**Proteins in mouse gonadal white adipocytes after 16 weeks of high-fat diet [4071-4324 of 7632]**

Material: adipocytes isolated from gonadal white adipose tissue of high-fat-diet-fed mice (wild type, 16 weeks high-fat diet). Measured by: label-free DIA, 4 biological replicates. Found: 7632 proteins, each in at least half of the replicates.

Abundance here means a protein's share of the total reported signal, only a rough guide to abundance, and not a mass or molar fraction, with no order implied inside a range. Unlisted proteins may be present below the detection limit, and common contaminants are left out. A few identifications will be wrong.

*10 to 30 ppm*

| gene | protein name |
| --- | --- |
| 5031439G07Rik | RIKEN cDNA 5031439G07 gene |
| 5730455P16Rik |  |
| Aars2 | Alanine--tRNA ligase, mitochondrial |
| Abcb11 | Bile salt export pump |
| Abcb8 | Mitochondrial potassium channel ATP-binding subunit |
| Abcg1 | ATP-binding cassette sub-family G member 1 |
| Acss1 | Acetyl-coenzyme A synthetase 2-like, mitochondrial |
| Acta1 | Actin, alpha skeletal muscle |
| Akap8 | A-kinase anchor protein 8 |
| Aldh1a2 | Retinal dehydrogenase 2 |
| Anapc1 | Anaphase-promoting complex subunit 1 |
| Anapc2 | Anaphase-promoting complex subunit 2 |
| Ankrd44 | Serine/threonine-protein phosphatase 6 regulatory ankyrin repeat subunit B |
| Arhgap31 | Rho GTPase-activating protein 31 |
| Arhgef10 | Rho guanine nucleotide exchange factor 10 |
| Arl15 | ADP-ribosylation factor-like protein 15 |
| Armc6 | Armadillo repeat-containing protein 6 |
| Atp1b1 | Sodium/potassium-transporting ATPase subunit beta-1 |
| Atp6v0a2 | V-type proton ATPase 116 kDa subunit a 2 |
| Atxn7l3b | Ataxin-7-like protein 3B |
| Bcar3 | Breast cancer anti-estrogen resistance protein 3 homolog |
| Bfar | Bifunctional apoptosis regulator |
| Bid | BH3-interacting domain death agonist |
| Bloc1s5 | Biogenesis of lysosome-related organelles complex 1 subunit 5 |
| Bnip2 | BCL2/adenovirus E1B 19 kDa protein-interacting protein 2 |
| Bok | Bcl-2-related ovarian killer protein |
| Borcs6 | BLOC-1-related complex subunit 6 |
| Brat1 | Integrator complex assembly factor BRAT1 |
| Calcoco1 | Calcium-binding and coiled-coil domain-containing protein 1 |
| Ccdc127 | Coiled-coil domain-containing protein 127 |
| Ccdc50 | Coiled-coil domain-containing protein 50 |
| Ccdc9 | Coiled-coil domain-containing protein 9 |
| Cdk11b | Cyclin-dependent kinase 11B |
| Cdk2 | Cyclin-dependent kinase 2 |
| Cdkal1 | Threonylcarbamoyladenosine tRNA methylthiotransferase |
| Cdkn2c | Cyclin-dependent kinase 4 inhibitor C |
| Cep170 | Centrosomal protein of 170 kDa |
| Cers4 | Ceramide synthase 4 |
| Cfd | Complement factor D |
| Cherp | Calcium homeostasis endoplasmic reticulum protein |
| Chtop | Chromatin target of PRMT1 protein |
| Clasp1 | CLIP-associating protein 1 |
| Clec7a | C-type lectin domain family 7 member A |
| Cnnm3 | Metal transporter CNNM3 |
| Coa6 | Cytochrome c oxidase assembly factor 6 homolog |
| Commd5 | COMM domain-containing protein 5 |
| Coro2b | Coronin-2B |
| Cpsf1 | Cleavage and polyadenylation specificity factor subunit 1 |
| Cpsf2 | Cleavage and polyadenylation specificity factor subunit 2 |
| Crot | Peroxisomal carnitine O-octanoyltransferase |
| Cryzl1 | Quinone oxidoreductase-like protein 1 |
| Csnk1d | Casein kinase I isoform delta |
| Csnk1g3 | Casein kinase I isoform gamma-3 |
| Cth | Cystathionine gamma-lyase |
| Ctnnbl1 | Beta-catenin-like protein 1 |
| Dcun1d3 | DCN1-like protein 3 |
| Ddx3y | ATP-dependent RNA helicase DDX3Y |
| Dgke | Diacylglycerol kinase epsilon |
| Dhcr24 | Delta(24)-sterol reductase |
| Dhx32 | Putative pre-mRNA-splicing factor ATP-dependent RNA helicase DHX32 |
| Dis3 | Exosome complex exonuclease RRP44 |
| Dis3l2 | DIS3-like exonuclease 2 |
| Dmxl1 | DmX-like protein 1 |
| Dnajb2 | DnaJ homolog subfamily B member 2 |
| Dnajc24 | DnaJ homolog subfamily C member 24 |
| Dpagt1 | UDP-N-acetylglucosamine--dolichyl-phosphate N-acetylglucosaminephosphotransferase |
| Dtnbp1 | Dysbindin |
| Dynlt1 | Dynein light chain Tctex-type 1 |
| Eif2s3y | Eukaryotic translation initiation factor 2 subunit 3, Y-linked |
| Eml3 | Echinoderm microtubule-associated protein-like 3 |
| F12 | Coagulation factor XII |
| F3 | Tissue factor |
| Fads1 | Acyl-CoA (8-3)-desaturase |
| Fam114a1 | Protein Noxp20 |
| Fhit | Bis(5'-adenosyl)-triphosphatase |
| Fig4 | Polyphosphoinositide phosphatase |
| Fmnl2 | Formin-like protein 2 |
| Fndc3b | Fibronectin type III domain-containing protein 3B |
| Fxr2 | RNA-binding protein FXR2 |
| Gabbr1 | Gamma-aminobutyric acid type B receptor subunit 1 |
| Gabpa | GA-binding protein alpha chain |
| Gatad2a | Transcriptional repressor p66 alpha |
| Gbp7 | Guanylate-binding protein 7 |
| Gde1 | Glycerophosphodiester phosphodiesterase 1 |
| Gga2 | ADP-ribosylation factor-binding protein GGA2 |
| Gopc | Golgi-associated PDZ and coiled-coil motif-containing protein |
| Gramd4 | GRAM domain-containing protein 4 |
| Gripap1 | GRIP1-associated protein 1 |
| Grm5 | Metabotropic glutamate receptor 5 |
| Gsk3a | Glycogen synthase kinase-3 alpha |
| Gtf2f1 | General transcription factor IIF subunit 1 |
| Gys2 | Glycogen [starch] synthase, liver |
| Hcar1 | Hydroxycarboxylic acid receptor 1 |
| Hemk2 | Methyltransferase HEMK2 |
| Hscb | Iron-sulfur cluster co-chaperone protein HscB |
| Hspbp1 | Hsp70-binding protein 1 |
| Hycc2 | Hyccin 2 |
| Igfbp7 | Insulin-like growth factor-binding protein 7 |
| Ik | Protein Red |
| Il10rb | Interleukin-10 receptor subunit beta |
| Il16 | Pro-interleukin-16 |
| Impdh1 | Inosine-5'-monophosphate dehydrogenase 1 |
| Inpp5f | Phosphatidylinositide phosphatase SAC2 |
| Irag2 | Inositol 1,4,5-triphosphate receptor associated 2 |
| Itpkb | Kinase |
| Jam3 | Junctional adhesion molecule C |
| Kat8 | Histone acetyltransferase KAT8 |
| Kif2a | Kinesin-like protein KIF2A |
| Lair1 | Leukocyte-associated immunoglobulin-like receptor 1 |
| Ldlrap1 | Low density lipoprotein receptor adapter protein 1 |
| Lias | Lipoyl synthase, mitochondrial |
| Lpcat1 | Lysophosphatidylcholine acyltransferase 1 |
| Lrrc40 | Leucine-rich repeat-containing protein 40 |
| Lrrc8d | Volume-regulated anion channel subunit LRRC8D |
| Ltn1 | E3 ubiquitin-protein ligase listerin |
| Mfsd5 | Molybdate-anion transporter |
| Mical2 | [F-actin]-monooxygenase MICAL2 |
| Mif4gd | MIF4G domain-containing protein |
| Mindy2 | Ubiquitin carboxyl-terminal hydrolase MINDY-2 |
| Mindy3 | Ubiquitin carboxyl-terminal hydrolase MINDY-3 |
| Minpp1 | Multiple inositol polyphosphate phosphatase 1 |
| Mix23 | Protein MIX23 |
| Mospd1 | Motile sperm domain-containing protein 1 |
| Mpi | Mannose-6-phosphate isomerase |
| Mrpl10 | Large ribosomal subunit protein uL10m |
| Mrpl17 | Large ribosomal subunit protein bL17m |
| Mrpl41 | Large ribosomal subunit protein mL41 |
| Mrpl43 | Large ribosomal subunit protein mL43 |
| Mrpl46 | Large ribosomal subunit protein mL46 |
| Mrps26 | Small ribosomal subunit protein mS26 |
| Mt2 | Metallothionein-2 |
| Mta1 | Metastasis-associated protein MTA1 |
| Mtm1 | Myotubularin |
| Mtmr6 | Phosphatidylinositol-3,5-bisphosphate 3-phosphatase MTMR6 |
| Mtr | Methionine synthase |
| Mtx3 | Metaxin |
| Mycbp2 | E3 ubiquitin-protein ligase MYCBP2 |
| Myd88 | Myeloid differentiation primary response protein MyD88 |
| Naa25 | N-alpha-acetyltransferase 25, NatB auxiliary subunit |
| Nadk | NAD kinase |
| Nat10 | RNA cytidine acetyltransferase |
| Nbeal1 | Neurobeachin like 1 |
| Ndufaf4 | NADH dehydrogenase [ubiquinone] 1 alpha subcomplex assembly factor 4 |
| Neu1 | Sialidase-1 |
| Nfia | Nuclear factor 1 A-type |
| Nr3c1 | Glucocorticoid receptor |
| Nsa2 | Ribosome biogenesis protein NSA2 homolog |
| Nufip2 | FMR1-interacting protein NUFIP2 |
| Nxf1 | Nuclear RNA export factor 1 |
| Otulinl | Inactive ubiquitin thioesterase OTULINL |
| Pacc1 | Proton-activated chloride channel |
| Pank4 | 4'-phosphopantetheine phosphatase |
| Paox | Peroxisomal N(1)-acetyl-spermine/spermidine oxidase |
| Parp9 | Protein mono-ADP-ribosyltransferase PARP9 |
| Pdk3 | [Pyruvate dehydrogenase (acetyl-transferring)] kinase isozyme 3, mitochondrial |
| Pdp1 | [Pyruvate dehydrogenase [acetyl-transferring]]-phosphatase 1, mitochondrial |
| Pes1 | Pescadillo homolog |
| Pex11a | Peroxisomal membrane protein 11A |
| Pkn2 | Serine/threonine-protein kinase N2 |
| Pkp2 | Plakophilin-2 |
| Pla2g6 | 85/88 kDa calcium-independent phospholipase A2 |
| Pole | DNA polymerase epsilon catalytic subunit A |
| Polr2l | DNA-directed RNA polymerases I, II, and III subunit RPABC5 |
| Ppp1r10 | Serine/threonine-protein phosphatase 1 regulatory subunit 10 |
| Ppp1r1a | Protein phosphatase 1 regulatory subunit 1A |
| Ppp2r5e | Serine/threonine-protein phosphatase 2A 56 kDa regulatory subunit epsilon isoform |
| Ppp4c | Serine/threonine-protein phosphatase 4 catalytic subunit |
| Prickle1 | Prickle-like protein 1 |
| Prkab1 | 5'-AMP-activated protein kinase subunit beta-1 |
| Prr14 | Proline-rich protein 14 |
| Psmg2 | Proteasome assembly chaperone 2 |
| Ptgis | Prostacyclin synthase |
| Q9CRC3 | UPF0235 protein C15orf40 homolog |
| Rab7b | Ras-related protein Rab-7b |
| Rabgef1 | Rab5 GDP/GTP exchange factor |
| Ralgapa2 | Ral GTPase-activating protein subunit alpha-2 |
| Rbm5 | RNA-binding protein 5 |
| Rgl2 | Ral guanine nucleotide dissociation stimulator-like 2 |
| Rilpl2 | RILP-like protein 2 |
| Ripk3 | Receptor-interacting serine/threonine-protein kinase 3 |
| Rnasel | 2-5A-dependent ribonuclease |
| Rnf121 | E3 ubiquitin ligase Rnf121 |
| Rnf181 | E3 ubiquitin-protein ligase RNF181 |
| Rnf7 | RING-box protein 2 |
| Rptor | Regulatory-associated protein of mTOR |
| Rrp12 | RRP12-like protein |
| Saraf | Store-operated calcium entry-associated regulatory factor |
| Sart1 | U4/U6.U5 tri-snRNP-associated protein 1 |
| Sbf1 | Myotubularin-related protein 5 |
| Sbno1 | Protein strawberry notch homolog 1 |
| Selenoo | Protein adenylyltransferase SelO, mitochondrial |
| Serpina3n | Serine protease inhibitor A3N |
| Setdb1 | Histone-lysine N-methyltransferase SETDB1 |
| Shc1 | SHC-transforming protein 1 |
| Skt | Sickle tail protein |
| Slc11a1 | Natural resistance-associated macrophage protein 1 |
| Slc25a51 | Mitochondrial nicotinamide adenine dinucleotide transporter SLC25A51 |
| Slc38a7 | Sodium-coupled neutral amino acid transporter 7 |
| Slc4a2 | Anion exchange protein 2 |
| Smarcd2 | SWI/SNF-related matrix-associated actin-dependent regulator of chromatin subfamily D member 2 |
| Smg1 | Serine/threonine-protein kinase SMG1 |
| Snrnp40 | U5 small nuclear ribonucleoprotein 40 kDa protein |
| Spag7 | Sperm-associated antigen 7 |
| Srpk1 | SRSF protein kinase 1 |
| Stat2 | Signal transducer and activator of transcription 2 |
| Stk38 | Serine/threonine-protein kinase 38 |
| Stx5 | Syntaxin-5 |
| Stxbp5 | Syntaxin-binding protein 5 |
| Tapt1 | Transmembrane anterior posterior transformation protein 1 |
| Tbc1d5 | TBC1 domain family member 5 |
| Tcaf2 | TRPM8 channel-associated factor 2 |
| Tdrp | Testis development-related protein |
| Thoc2 | THO complex subunit 2 |
| Thrsp | Thyroid hormone-inducible hepatic protein |
| Tktl2 | Transketolase-like protein 2 |
| Tm7sf3 | Transmembrane 7 superfamily member 3 |
| Tmem175 | Endosomal/lysosomal proton channel TMEM175 |
| Tmem230 | Transmembrane protein 230 |
| Tmem45b | Transmembrane protein 45B |
| Tnc | Tenascin |
| Tnxb | Tenascin XB |
| Tp53bp1 | TP53-binding protein 1 |
| Tprg1l | Tumor protein p63-regulated gene 1-like protein |
| Tprkb | EKC/KEOPS complex subunit Tprkb |
| Trappc10 | Trafficking protein particle complex subunit 10 |
| Trem2 | Triggering receptor expressed on myeloid cells 2 |
| Trmt1 | tRNA (guanine(26)-N(2))-dimethyltransferase |
| Tstd3 | Thiosulfate sulfurtransferase/rhodanese-like domain-containing protein 3 |
| Tut7 | Terminal uridylyltransferase 7 |
| Tyk2 | Non-receptor tyrosine-protein kinase TYK2 |
| Tyw1 | S-adenosyl-L-methionine-dependent tRNA 4-demethylwyosine synthase TYW1 |
| Ubash3b | Ubiquitin-associated and SH3 domain-containing protein B |
| Ube2f | NEDD8-conjugating enzyme UBE2F |
| Umps | Uridine 5'-monophosphate synthase |
| Unc45a | Protein unc-45 homolog A |
| Uqcc2 | Ubiquinol-cytochrome c reductase complex assembly factor 2 |
| Urm1 | Ubiquitin-related modifier 1 |
| Usp19 | Ubiquitin carboxyl-terminal hydrolase 19 |
| Usp48 | Ubiquitin carboxyl-terminal hydrolase 48 |
| Vamp4 | Vesicle-associated membrane protein 4 |
| Vps37a | Vacuolar protein sorting-associated protein 37A |
| Vsig8 | V-set and immunoglobulin domain-containing protein 8 |
| Wasl | Actin nucleation-promoting factor WASL |
| Wdr12 | Ribosome biogenesis protein WDR12 |
| Wdr26 | WD repeat-containing protein 26 |
| Wdr41 | WD repeat-containing protein 41 |
| Xpo7 | Exportin-7 |
| Yif1a | Protein YIF1A |
| Yipf6 | Protein YIPF6 |
| Zc3h11a | Zinc finger CCCH domain-containing protein 11A |
| Zc3h18 | Zinc finger CCCH domain-containing protein 18 |
| Zcchc8 | Zinc finger CCHC domain-containing protein 8 |
| Zfand6 | AN1-type zinc finger protein 6 |
| Znf593 | Zinc finger protein 593 |